**Nuclear polyadenylated RNA-binding protein Nab2 (NCU16397) in Neurospora crassa**

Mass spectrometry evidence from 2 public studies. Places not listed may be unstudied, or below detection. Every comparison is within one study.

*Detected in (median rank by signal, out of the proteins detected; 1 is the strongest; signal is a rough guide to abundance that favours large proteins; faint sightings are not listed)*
  cultured cells; #1900 of 3600 (1 study)
  mycelium; #2000 of 3600 (1 study)
  conidia; #2100 of 3600 (1 study)